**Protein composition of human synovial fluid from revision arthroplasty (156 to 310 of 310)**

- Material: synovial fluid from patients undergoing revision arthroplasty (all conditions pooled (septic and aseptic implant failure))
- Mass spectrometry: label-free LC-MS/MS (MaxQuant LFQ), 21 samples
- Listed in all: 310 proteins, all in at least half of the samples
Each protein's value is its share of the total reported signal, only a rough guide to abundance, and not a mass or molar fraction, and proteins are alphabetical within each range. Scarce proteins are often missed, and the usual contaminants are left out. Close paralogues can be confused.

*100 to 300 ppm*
gene,accession,protein_name
A0A0G2JRQ6,A0A0G2JRQ6,Ig-like domain-containing protein
ABI3BP,Q7Z7G0,Target of Nesh-SH3
ADIPOQ,Q15848,Adiponectin
AFM,P43652,Afamin
ANXA2/ANXA2P2,P07355,Annexin A2
APOA4,P06727,Apolipoprotein A-IV
APOC3,P02656,Apolipoprotein C-III
ARHGDIB,P52566,Rho GDP-dissociation inhibitor 2
BLVRB,P30043,Flavin reductase (NADPH)
CA2,P00918,Carbonic anhydrase 2
CAP1,Q01518,Adenylyl cyclase-associated protein 1
CD14,P08571,Monocyte differentiation antigen CD14
CFD,P00746,Complement factor D
CLEC3B,P05452,Tetranectin
COL5A1,P20908,Collagen alpha-1(V) chain
COL6A1,P12109,Collagen alpha-1(VI) chain
CPB2,Q96IY4,Carboxypeptidase B2
CTSD,P07339,Cathepsin D
ECM1,Q16610,Extracellular matrix protein 1
EFEMP1,Q12805,EGF-containing fibulin-like extracellular matrix protein 1
F13B,P05160,Coagulation factor XIII B chain
F5,P12259,Coagulation factor V
F9,P00740,Coagulation factor IX
FBLN1,P23142,Fibulin-1
FTH1,P02794,Ferritin heavy chain
FTL,P02792,Ferritin light chain
GPI,P06744,Glucose-6-phosphate isomerase
GPLD1,P80108,Phosphatidylinositol-glycan-specific phospholipase D
GSTP1,P09211,Glutathione S-transferase P
H2BC13/H2BC14/H2BC15/…,Q99880,Histone H2B type 1-L
H4C1,P62805,Histone H4
HBG2/HBG1,P69892,Hemoglobin subunit gamma-2
HGFAC,Q04756,Hepatocyte growth factor activator serine protease
HSP90AA1,P07900,Heat shock protein HSP 90-alpha
HSPA8,P11142,Heat shock cognate 71 kDa protein
HTRA1,Q92743,Serine protease HTRA1
IGFALS,P35858,Insulin-like growth factor-binding protein complex acid labile subunit
IGHV1-2,P23083,Immunoglobulin heavy variable 1-2
IGHV1-69,P01742,Immunoglobulin heavy variable 1-69
IGHV2-70D,A0A0C4DH43,Immunoglobulin heavy variable 2-70D
IGHV3-72,A0A0B4J1Y9,Immunoglobulin heavy variable 3-72
IGLV2-18,A0A075B6J9,Immunoglobulin lambda variable 2-18
IGLV3-19,P01714,Immunoglobulin lambda variable 3-19
IGLV3-9,A0A075B6K5,Immunoglobulin lambda variable 3-9
IGLV6-57,P01721,Immunoglobulin lambda variable 6-57
LCP1,P13796,Plastin-2
LGALS3BP,Q08380,Galectin-3-binding protein
LPA,P08519,Apolipoprotein(a)
LRG1,P02750,Leucine-rich alpha-2-glycoprotein
LTF,P02788,Lactotransferrin
LYZ,P61626,Lysozyme C
MSN,P26038,Moesin
MYH9,P35579,Myosin-9
NME1,P15531,Nucleoside diphosphate kinase A
PGD,P52209,"6-phosphogluconate dehydrogenase, decarboxylating"
PGK1,P00558,Phosphoglycerate kinase 1
PTGDS,P41222,Prostaglandin-H2 D-isomerase
QSOX1,O00391,Sulfhydryl oxidase 1
S100A8,P05109,Protein S100-A8
S100A9,P06702,Protein S100-A9
SELENOP,P49908,Selenoprotein P
SERPINA5,P05154,Plasma serine protease inhibitor
SHBG,P04278,Sex hormone-binding globulin
TKT,P29401,Transketolase
TNC,P24821,Tenascin
TUBB,P07437,Tubulin beta chain
VCAN,P13611,Versican core protein
VIM,P08670,Vimentin
VWF,P04275,von Willebrand factor
YWHAZ,P63104,14-3-3 protein zeta/delta

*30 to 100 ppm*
gene,accession,name
ACTN1,P12814,Alpha-actinin-1
ACTN4,O43707,Alpha-actinin-4
ACTR2,P61160,Actin-related protein 2
ACTR3,P61158,Actin-related protein 3
ANK1,P16157,Ankyrin-1
ANXA1,P04083,Annexin A1
ANXA5,P08758,Annexin A5
ARF3/ARF1/ARF5,P61204,ADP-ribosylation factor 3
ARHGDIA,P52565,Rho GDP-dissociation inhibitor 1
ARPC2,O15144,Actin-related protein 2/3 complex subunit 2
BCHE,P06276,Cholinesterase
BGN,P21810,Biglycan
BTD,P43251,Biotinidase
CHI3L1,P36222,Chitinase-3-like protein 1
CLTC,Q00610,Clathrin heavy chain 1
CNDP1,Q96KN2,Beta-Ala-His dipeptidase
COL12A1,Q99715,Collagen alpha-1(XII) chain
CORO1A,P31146,Coronin-1A
CTSB,P07858,Cathepsin B
EEF2,P13639,Elongation factor 2
F13A1,P00488,Coagulation factor XIII A chain
FBP1,P09467,"Fructose-1,6-bisphosphatase 1"
FCGBP,Q9Y6R7,IgGFc-binding protein
FCN2,Q15485,Ficolin-2
FETUB,Q9UGM5,Fetuin-B
FLNA,P21333,Filamin-A
GDI2,P50395,Rab GDP dissociation inhibitor beta
GSTO1,P78417,Glutathione S-transferase omega-1
HSP90AB1,P08238,Heat shock protein HSP 90-beta
HSP90B1,P14625,Endoplasmin
HSPA1A/HSPA1B/HSPA1L,P0DMV8,Heat shock 70 kDa protein 1A
HSPA5,P11021,Endoplasmic reticulum chaperone BiP
HSPG2,P98160,Basement membrane-specific heparan sulfate proteoglycan core protein
LCN2,P80188,Neutrophil gelatinase-associated lipocalin
LDHB,P07195,L-lactate dehydrogenase B chain
LTA4H,P09960,Leukotriene A-4 hydrolase
MDH1,P40925,"Malate dehydrogenase, cytoplasmic"
MMP2,P08253,72 kDa type IV collagenase
MMP3,P08254,Stromelysin-1
MPO,P05164,Myeloperoxidase
MXRA5,Q9NR99,Matrix-remodeling-associated protein 5
MYL12A/MYL12B/MYL9,P19105,Myosin regulatory light chain 12A
P4HB,P07237,Protein disulfide-isomerase
PDIA3,P30101,Protein disulfide-isomerase A3
PNP,P00491,Purine nucleoside phosphorylase
PPIB,P23284,Peptidyl-prolyl cis-trans isomerase B
PRDX1,Q06830,Peroxiredoxin-1
PRDX6,P30041,Peroxiredoxin-6
SELENBP1,Q13228,Methanethiol oxidase
SERPINB1,P30740,Leukocyte elastase inhibitor
SLC4A1,P02730,Band 3 anion transport protein
SPARC,P09486,SPARC
STOM,P27105,Stomatin
TALDO1,P37837,Transaldolase
THBS1,P07996,Thrombospondin-1
THBS4,P35443,Thrombospondin-4
TXN,P10599,Thioredoxin
UGDH,O60701,UDP-glucose 6-dehydrogenase
VCL,P18206,Vinculin
VCP,P55072,Transitional endoplasmic reticulum ATPase
YWHAG,P61981,14-3-3 protein gamma

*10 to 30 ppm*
gene_name,protein_id,name
AK1,P00568,Adenylate kinase isoenzyme 1
ALDH1A1,P00352,Aldehyde dehydrogenase 1A1
CALR,P27797,Calreticulin
CAND1,Q86VP6,Cullin-associated NEDD8-dissociated protein 1
CAPG,P40121,Macrophage-capping protein
CD109,Q6YHK3,CD109 antigen
DCN,P07585,Decorin
DPYSL2,Q16555,Dihydropyrimidinase-related protein 2
EIF4A1,P60842,Eukaryotic initiation factor 4A-I
FERMT3,Q86UX7,Fermitin family homolog 3
IDH1,O75874,Isocitrate dehydrogenase [NADP] cytoplasmic
MMP9,P14780,Matrix metalloproteinase-9
OGN,P20774,Mimecan
OMD,Q99983,Osteomodulin
PSMA6,P60900,Proteasome subunit alpha type-6
RNH1,P13489,Ribonuclease inhibitor
TFRC,P02786,Transferrin receptor protein 1
THBS2,P35442,Thrombospondin-2
TLN1,Q9Y490,Talin-1
UBA1,P22314,Ubiquitin-like modifier-activating enzyme 1
VAT1,Q99536,Synaptic vesicle membrane protein VAT-1 homolog

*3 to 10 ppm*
gene,accession,name
COL14A1,Q05707,Collagen alpha-1(XIV) chain
COL6A2,P12110,Collagen alpha-2(VI) chain
IQGAP1,P46940,Ras GTPase-activating-like protein IQGAP1